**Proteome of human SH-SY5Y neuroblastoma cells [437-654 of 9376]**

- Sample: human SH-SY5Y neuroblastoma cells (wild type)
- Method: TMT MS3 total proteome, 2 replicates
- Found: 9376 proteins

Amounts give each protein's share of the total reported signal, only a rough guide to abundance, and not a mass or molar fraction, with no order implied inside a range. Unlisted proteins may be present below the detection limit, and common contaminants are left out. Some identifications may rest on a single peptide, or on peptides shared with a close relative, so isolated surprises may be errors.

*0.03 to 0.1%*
- ACAT1
- ADH5
- ALDH2
- ANP32A
- ANXA6
- API5
- ARCN1
- ASNS
- ATP13A1
- ATP6V1A
- ATP6V1B2
- BOD1L1
- BPTF
- BTF3
- CACNA2D2
- CALM3
- CALR
- CARS1
- CCAR1
- CCDC124
- CDC42BPB
- CDC5L
- CENPF
- CFDP1
- CIRBP
- CKB
- CLASP1
- CLASP2
- CLINT1
- CNTN1
- COPS2
- CORO1C
- CPNE3
- CRYZ
- CTPS1
- CUL1
- CUL3
- CUL4B
- DCAF7
- DDX42
- DEK
- DHX30
- DLD
- DNAJA2
- DNAJC9
- DNM2
- DNMT1
- DYNC1I2
- ECH1
- EDF1
- EEF1A1
- EIF2A
- EIF2B1
- EIF2S1
- EIF2S2
- EIF3B
- EIF5
- ENAH
- ERC1
- EXOSC10
- FKBP3
- FKBP5
- GAPVD1
- GDI2
- GFM1
- GGCT
- GMPS
- GNA13
- GSDME
- GSTO1
- GTF3C1
- GTF3C4
- GTPBP4
- H1-0
- H1-10
- H1-4
- H2AC7
- HADHB
- HARS1
- HDGFL2
- HGS
- HMGB3
- HNRNPDL
- HNRNPH1
- HNRNPL
- HNRNPLL
- HSD17B10
- HSPA1B
- HYOU1
- IARS2
- ILF2
- IMPDH2
- IPO5
- IQGAP1
- ITGB1
- KIF2A
- KIF5A
- LARP7
- LSM2
- MARCKSL1
- MARS1
- ME2
- MTA2
- MTCL3
- MTPN
- MYEF2
- NAMPT
- NARS1
- NNT
- NOC2L
- NOP2
- NOP56
- NSF
- NSUN2
- NUCB1
- NUDCD3
- NUDT5
- NUP133
- NUP155
- NUP214
- NUP98
- OLA1
- OPA1
- PCNA
- PDIA3
- PEBP1
- PGD
- PHB1
- PHGDH
- PHYHIPL
- PITPNB
- PLCXD3
- POGZ
- POLR2B
- PPA2
- PPAT
- PPP6R3
- PRDX2
- PRKCSH
- PRPF3
- PSMA5
- PSMA6
- PSMA7
- PSMD13
- PSME1
- PTMS
- PTPN11
- PTPN23
- QNG1
- RAB7A
- RAC1
- RAN
- RANBP1
- RBM10
- RBM14
- RBM26
- RBM4
- RFTN1
- RNMT
- RPH3A
- RPL21
- RPL24
- RPL27A
- RPL29
- RPL31
- RPL8
- RPS13
- RPS16
- RPS18
- RPS23
- RPS24
- RPS5
- RTN4
- RUFY3
- SAFB
- SART1
- SEPTIN2
- SEPTIN7
- SF3A3
- SIN3A
- SKIC3
- SLC25A13
- SLC25A5
- SNRPD2
- SORD
- SRP14
- SRP72
- SRP9
- SRRM2
- SRSF1
- SRSF4
- STMN2
- STRAP
- SUPT6H
- SYMPK
- TAGLN2
- TBL3
- TES
- TFAM
- TFRC
- TIPRL
- TKT
- TOP2A
- TRIP12
- TRMT10C
- TUBB1
- TXNRD1
- U2SURP
- USO1
- USP9X
- UTP14A
- VBP1
- WDR12
- XPO7
- XRN2
- YBX1
- ZC2HC1A
- ZNF638